Zymomonas mobilis ZMO0267 (Aspartyl protease)

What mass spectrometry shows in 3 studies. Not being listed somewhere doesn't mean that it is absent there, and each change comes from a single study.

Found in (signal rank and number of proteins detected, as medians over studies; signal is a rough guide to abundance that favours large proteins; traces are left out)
  cultured cells | no. 940 of 1400 (1 study)

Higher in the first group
  Zymomonas mobilis ZM4 cultures grown anaerobically | 100% hydrolysate vs minimal medium | 2.2× (n=3)

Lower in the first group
  extracellular fraction (culture supernatant) of Zymomonas mobilis ZM4 expressing Caulobacter crescentus glycosyl hydrolase GH3 | cellobiose-adapted growth vs glucose growth | 4.8× (n=3)
  extracellular fraction (culture supernatant) of Zymomonas mobilis ZM4 expressing Caulobacter crescentus glycosyl hydrolase GH3 | sucrose-adapted growth vs glucose growth | 2.2× (n=3)